**Rattus norvegicus Vwa5b2, von Willebrand factor A domain containing 5B2**

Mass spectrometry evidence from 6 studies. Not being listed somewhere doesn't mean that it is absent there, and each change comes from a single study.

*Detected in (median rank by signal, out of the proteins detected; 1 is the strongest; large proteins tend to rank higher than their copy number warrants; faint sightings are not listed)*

INS-1E cells — no. 460 of 6300 (2 studies, 190 to 720)
INS-1 cells — no. 780 of 5000 (1 study)
neurointermediate lobe of pituitary — no. 2100 of 7400 (2 studies, 1600 to 2600)
spinal cord — no. 4400 of 7100 (1 study)

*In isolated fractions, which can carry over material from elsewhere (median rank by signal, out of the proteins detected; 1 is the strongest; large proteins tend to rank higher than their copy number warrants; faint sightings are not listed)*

INS-1E cells, membranes — no. 120 of 9300 (1 study)
INS-1E cells, nucleus — no. 170 of 9300 (1 study)
INS-1E cells, cytoplasm — no. 750 of 6800 (1 study)

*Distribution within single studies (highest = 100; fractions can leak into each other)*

fractions of INS-1E cells: nucleus 100, membranes 75, whole 46, cytoplasm 14

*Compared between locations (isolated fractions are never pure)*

cytoplasm vs total lysate — Rattus norvegicus INS-1E cells — 3.9× lower (n=3)
nucleus vs total lysate — Rattus norvegicus INS-1E cells — 2× higher (n=3)